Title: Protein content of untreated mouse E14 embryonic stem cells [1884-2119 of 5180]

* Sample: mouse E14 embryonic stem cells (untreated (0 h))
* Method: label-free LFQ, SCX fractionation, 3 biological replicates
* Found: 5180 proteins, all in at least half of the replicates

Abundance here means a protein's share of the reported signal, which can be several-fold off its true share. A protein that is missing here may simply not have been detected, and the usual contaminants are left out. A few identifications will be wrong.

rank	gene_name	protein	amount (ppm)
1884	Yes1	Tyrosine-protein kinase Yes	43
1885	Pmpcb	Mitochondrial-processing peptidase subunit beta	43
1886	Nfyc	Nuclear transcription factor Y subunit gamma	43
1887	Pafah1b3	Platelet-activating factor acetylhydrolase IB subunit alpha1	43
1888	Hectd1	E3 ubiquitin-protein ligase HECTD1	43
1889	Srsf4	Serine/arginine-rich splicing factor 4	43
1890	Fanci	Fanconi anemia group I protein homolog	43
1891	Exosc9	Exosome complex component RRP45	43
1892	Cbr3	Carbonyl reductase [NADPH] 3	43
1893	Tfdp1	Transcription factor Dp-1	43
1894	Mta3	Metastasis-associated protein MTA3	43
1895	Vapb	Vesicle-associated membrane protein-associated protein B	43
1896	Icam1	Intercellular adhesion molecule 1	43
1897	Uba5	Ubiquitin-like modifier-activating enzyme 5	43
1898	Sms	Spermine synthase	43
1899	Stam	Signal transducing adapter molecule 1	42
1900	Igf2bp2	Insulin-like growth factor 2 mRNA-binding protein 2	42
1901	Tkfc	Triokinase/FMN cyclase	42
1902	Noc4l	Nucleolar complex protein 4 homolog	42
1903	Znf207	BUB3-interacting and GLEBS motif-containing protein ZNF207	42
1904	Ddx41	Probable ATP-dependent RNA helicase DDX41	42
1905	Cdca2	Cell division cycle-associated protein 2	42
1906	Clta	Clathrin light chain A	42
1907	Fkbp2	Peptidyl-prolyl cis-trans isomerase FKBP2	42
1908	Rbm15	RNA-binding protein 15	42
1909	Mlec	Malectin	42
1910	Pbrm1	Protein polybromo-1	42
1911	Tbrg4	FAST kinase domain-containing protein 4	42
1912	Maoa	Amine oxidase [flavin-containing] A	42
1913	Morf4l1	Mortality factor 4-like protein 1	42
1914	Thoc6	THO complex subunit 6 homolog	42
1915	Zmym1	Zinc finger, MYM domain containing 1	42
1916	Gatd3	Glutamine amidotransferase-like class 1 domain-containing protein 3, mitochondrial	42
1917	Get4	Golgi to ER traffic protein 4 homolog	42
1918	Ndc80	Kinetochore protein NDC80 homolog	42
1919	Tet2	Methylcytosine dioxygenase TET2	42
1920	Ect2	Protein ECT2	41
1921	Dapk1	Death-associated protein kinase 1	41
1922	Ahcyl1	S-adenosylhomocysteine hydrolase-like protein 1	41
1923	Smarcb1	SWI/SNF-related matrix-associated actin-dependent regulator of chromatin subfamily B member 1	41
1924	Med17	Mediator of RNA polymerase II transcription subunit 17	41
1925	Aco1	Cytoplasmic aconitate hydratase	41
1926	Syne2	Nesprin-2	41
1927	Tsen34	tRNA-splicing endonuclease subunit Sen34	41
1928	Ada	Adenosine deaminase	41
1929	Pdcd10	Programmed cell death protein 10	41
1930	Lsm4	U6 snRNA-associated Sm-like protein LSm4	41
1931	Kpna4	Importin subunit alpha-3	41
1932	Wbp2	WW domain-binding protein 2	41
1933	Twf2	Twinfilin-2	41
1934	Gtpbp1	GTP-binding protein 1	41
1935	Rpusd2	Pseudouridylate synthase RPUSD2	41
1936	Fam50a	Protein FAM50A	41
1937	Rpe	Ribulose-phosphate 3-epimerase	41
1938	Rfc5	Replication factor C subunit 5	41
1939	Kifc1	Kinesin-like protein KIFC1	41
1940	Acat1	Acetyl-CoA acetyltransferase, mitochondrial	41
1941	Supv3l1	ATP-dependent RNA helicase SUPV3L1, mitochondrial	41
1942	Unc119b	Protein unc-119 homolog B	41
1943	Safb2	Scaffold attachment factor B2	41
1944	Wnk1	Serine/threonine-protein kinase WNK1	41
1945	Vma22	Vacuolar ATPase assembly protein VMA22	41
1946	Knop1	Lysine-rich nucleolar protein 1	41
1947	Dlg1	Disks large homolog 1	41
1948	Rsu1	Ras suppressor protein 1	41
1949	Rbm10	RNA-binding protein 10	41
1950	Isoc1	Isochorismatase domain-containing protein 1	41
1951	Kif2a	Kinesin-like protein KIF2A	41
1952	Arhgef7	Rho guanine nucleotide exchange factor 7	40
1953	Wdr82	WD repeat-containing protein 82	40
1954	Mecr	Enoyl-[acyl-carrier-protein] reductase, mitochondrial	40
1955	Clint1	Clathrin interactor 1	40
1956	Nub1	NEDD8 ultimate buster 1	40
1957	Odc1	Ornithine decarboxylase	40
1958	Samm50	Sorting and assembly machinery component 50 homolog	40
1959	Pole3	DNA polymerase epsilon subunit 3	40
1960	Rida	2-iminobutanoate/2-iminopropanoate deaminase	40
1961	Decr1	2,4-dienoyl-CoA reductase [(3E)-enoyl-CoA-producing], mitochondrial	40
1962	Stau1	Double-stranded RNA-binding protein Staufen homolog 1	40
1963	Tbce	Tubulin-specific chaperone E	40
1964	Pdcd4	Programmed cell death protein 4	40
1965	Mtcl1	Microtubule cross-linking factor 1	40
1966	Gapvd1	GTPase-activating protein and VPS9 domain-containing protein 1	40
1967	Rnf114	E3 ubiquitin-protein ligase RNF114	40
1968	Degs1	Sphingolipid delta(4)-desaturase DES1	40
1969	Cmss1	Protein CMSS1	40
1970	Pkn2	Serine/threonine-protein kinase N2	40
1971	E2f4	Transcription factor E2F4	40
1972	Lamtor3	Ragulator complex protein LAMTOR3	40
1973	Naa40	N-alpha-acetyltransferase 40	40
1974	Efl1	Elongation factor-like GTPase 1	40
1975	Emd	Emerin	40
1976	Nol9	Polynucleotide 5'-hydroxyl-kinase NOL9	40
1977	Gcc2	GRIP and coiled-coil domain-containing protein 2	40
1978	Ube2r2	Ubiquitin-conjugating enzyme E2 R2	40
1979	Rrp9	U3 small nucleolar RNA-interacting protein 2	40
1980	Pgm1	Phosphoglucomutase-1	40
1981	Anxa2	Annexin A2	40
1982	Tuba3a/Tuba8	Tubulin alpha-3 chain	40
1983	Vac14	Protein VAC14 homolog	40
1984	Sdf2l1	Stromal cell-derived factor 2-like protein 1	39
1985	Ap3m1	AP-3 complex subunit mu-1	39
1986	Cops8	COP9 signalosome complex subunit 8	39
1987	Pmf1	Polyamine-modulated factor 1	39
1988	Plxna1	Plexin-A1	39
1989	Dnaja3	DnaJ homolog subfamily A member 3, mitochondrial	39
1990	Thoc3	THO complex subunit 3	39
1991	Pou2f1	POU domain, class 2, transcription factor 1	39
1992	Nelfa	Negative elongation factor A	39
1993	Riox2	Ribosomal oxygenase 2	39
1994	Rbbp9	Serine hydrolase RBBP9	39
1995	Clec16a	Protein CLEC16A	39
1996	Adi1	Acireductone dioxygenase	39
1997	Eif2s3y	Eukaryotic translation initiation factor 2 subunit 3, Y-linked	39
1998	Rbpms2	RNA-binding protein with multiple splicing 2	39
1999	Rab9a	Ras-related protein Rab-9A	39
2000	Ttc27	Tetratricopeptide repeat protein 27	39
2001	Psme4	Proteasome activator complex subunit 4	39
2002	Bag1	BAG family molecular chaperone regulator 1	39
2003	Impact	Protein IMPACT	39
2004	Sgpl1	Sphingosine-1-phosphate lyase 1	38
2005	Dynlt1	Dynein light chain Tctex-type 1	38
2006	Gclm	Glutamate--cysteine ligase regulatory subunit	38
2007	Atxn2	Ataxin-2	38
2008	Ndc1	Nucleoporin NDC1	38
2009	Gon4l	GON-4-like protein	38
2010	Elp3	Elongator complex protein 3	38
2011	Sugp1	SURP and G-patch domain-containing protein 1	38
2012	Rhot1	Mitochondrial Rho GTPase 1	38
2013	Pwp2	Periodic tryptophan protein 2 homolog	38
2014	Sall1	Sal-like protein 1	38
2015	Dppa2	Developmental pluripotency-associated protein 2	38
2016	Orc5	Origin recognition complex subunit 5	38
2017	Tgs1	Trimethylguanosine synthase	38
2018	Vps33a	Vacuolar protein sorting-associated protein 33A	38
2019	Phc1	Polyhomeotic-like protein 1	38
2020	Nudcd3	NudC domain-containing protein 3	38
2021	Crocc	Rootletin	38
2022	Casp3	Caspase-3	38
2023	Mrpl39	Large ribosomal subunit protein mL39	38
2024	Baz1a	Bromodomain adjacent to zinc finger domain protein 1A	38
2025	Ccna2	Cyclin-A2	38
2026	Lrpap1	Alpha-2-macroglobulin receptor-associated protein	38
2027	Birc5	Baculoviral IAP repeat-containing protein 5	38
2028	Gins4	DNA replication complex GINS protein SLD5	38
2029	Ep400	E1A-binding protein p400	37
2030	Chaf1b	Chromatin assembly factor 1 subunit B	37
2031	Cc2d1b	Coiled-coil and C2 domain-containing protein 1B	37
2032	Plekha7	Pleckstrin homology domain-containing family A member 7	37
2033	Cdc16	Cell division cycle protein 16 homolog	37
2034	Crk	Adapter molecule crk	37
2035	Dicer1	Endoribonuclease Dicer	37
2036	Ogdhl	2-oxoglutarate dehydrogenase-like, mitochondrial	37
2037	Zfp988	Zinc finger protein 988	37
2038	Naa35	N-alpha-acetyltransferase 35, NatC auxiliary subunit	37
2039	FAM120A	Constitutive coactivator of PPAR-gamma-like protein 1	37
2040	Mri1	Methylthioribose-1-phosphate isomerase	37
2041	Ago2	Protein argonaute-2	37
2042	Bod1l	Biorientation of chromosomes in cell division protein 1-like 1	37
2043	Impa2	Inositol monophosphatase 2	37
2044	Fam114a2	Protein FAM114A2	37
2045	Znf428	Zinc finger protein 428	37
2046	Pole	DNA polymerase epsilon catalytic subunit A	37
2047	Mpp1	55 kDa erythrocyte membrane protein	37
2048	Ndufs6	NADH dehydrogenase [ubiquinone] iron-sulfur protein 6, mitochondrial	37
2049	Trmt1l	tRNA (guanine(27)-N(2))-dimethyltransferase	37
2050	Mphosph8	M-phase phosphoprotein 8	37
2051	Coa3	Cytochrome c oxidase assembly factor 3 homolog, mitochondrial	37
2052	Dync1i2	Cytoplasmic dynein 1 intermediate chain 2	37
2053	Seh1l	Nucleoporin SEH1	37
2054	Stx12	Syntaxin-12	37
2055	Pi4ka	Phosphatidylinositol 4-kinase alpha	37
2056	Ttc4	Tetratricopeptide repeat protein 4	37
2057	Bud23	18S rRNA (guanine-N(7))-methyltransferase	37
2058	Plcg2	1-phosphatidylinositol 4,5-bisphosphate phosphodiesterase gamma-2	37
2059	Gmppa	Mannose-1-phosphate guanylyltransferase regulatory subunit alpha	36
2060	Ubl7	Ubiquitin-like protein 7	36
2061	Ndufs5	NADH dehydrogenase [ubiquinone] iron-sulfur protein 5	36
2062	Ncoa3	Nuclear receptor coactivator 3	36
2063	Ints6	Integrator complex subunit 6	36
2064	Myof	Myoferlin	36
2065	Mesd	LRP chaperone MESD	36
2066	Cirbp	Cold-inducible RNA-binding protein	36
2067	RO60	RNA-binding protein Ro60	36
2068	Gemin4	Gem (Nuclear organelle) associated protein 4	36
2069	Mrps22	Small ribosomal subunit protein mS22	36
2070	Nelfe	Negative elongation factor E	36
2071	Pex19	Peroxisomal biogenesis factor 19	36
2072	Rala	Ras-related protein Ral-A	36
2073	Rnf126	E3 ubiquitin-protein ligase RNF126	36
2074	Ints4	Integrator complex subunit 4	36
2075	Polr1g	DNA-directed RNA polymerase I subunit RPA34	36
2076	Lsm8	U6 snRNA-associated Sm-like protein LSm8	36
2077	Lzic	Protein LZIC	36
2078	Acad8	Isobutyryl-CoA dehydrogenase, mitochondrial	36
2079	Riok1	Serine/threonine-protein kinase RIO1	35
2080	Polr3a	DNA-directed RNA polymerase	35
2081	Isy1	Pre-mRNA-splicing factor ISY1 homolog	35
2082	Uqcrq	Cytochrome b-c1 complex subunit 8	35
2083	Ncapd3	Condensin-2 complex subunit D3	35
2084	Slc27a2	Long-chain fatty acid transport protein 2	35
2085	Rbbp5	Retinoblastoma-binding protein 5	35
2086	Prkar1a	cAMP-dependent protein kinase type I-alpha regulatory subunit	35
2087	Gmnn	Geminin	35
2088	Glg1	Golgi apparatus protein 1	35
2089	Sh3gl2	Endophilin-A1	35
2090	Gclc	Glutamate--cysteine ligase catalytic subunit	35
2091	Top3b	DNA topoisomerase 3-beta-1	35
2092	Echdc2	Enoyl-CoA hydratase domain-containing protein 2, mitochondrial	35
2093	Rnaseh2a	Ribonuclease H2 subunit A	35
2094	Ndufv2	NADH dehydrogenase [ubiquinone] flavoprotein 2, mitochondrial	35
2095	Esco2	N-acetyltransferase ESCO2	35
2096	Haus3	HAUS augmin-like complex subunit 3	35
2097	Eif1ad	Probable RNA-binding protein EIF1AD	35
2098	Wipi2	WD repeat domain phosphoinositide-interacting protein 2	35
2099	Pold2	DNA polymerase delta subunit 2	35
2100	Eny2	Transcription and mRNA export factor ENY2	35
2101	Hexb	Beta-hexosaminidase subunit beta	35
2102	Ostf1	Osteoclast-stimulating factor 1	35
2103	Armc8	Armadillo repeat-containing protein 8	35
2104	Phf3	PHD finger protein 3	35
2105	Tfip11	Tuftelin-interacting protein 11	35
2106	Tubg1/Tubg2	Tubulin gamma-1 chain	35
2107	Kat7	Histone acetyltransferase KAT7	35
2108	Blm	RecQ-like DNA helicase BLM	35
2109	Pwp1	Periodic tryptophan protein 1 homolog	35
2110	Riok2	Serine/threonine-protein kinase RIO2	35
2111	Txndc12	Thioredoxin domain-containing protein 12	35
2112	Agk	Acylglycerol kinase, mitochondrial	35
2113	Rnf20	E3 ubiquitin-protein ligase BRE1A	35
2114	Cenpe	Centromere-associated protein E	34
2115	Sinhcaf	SIN3-HDAC complex-associated factor	34
2116	Lrrc57	Leucine-rich repeat-containing protein 57	34
2117	Commd10	COMM domain-containing protein 10	34
2118	Usp8	Ubiquitin carboxyl-terminal hydrolase 8	34
2119	Rybp	RING1 and YY1-binding protein	34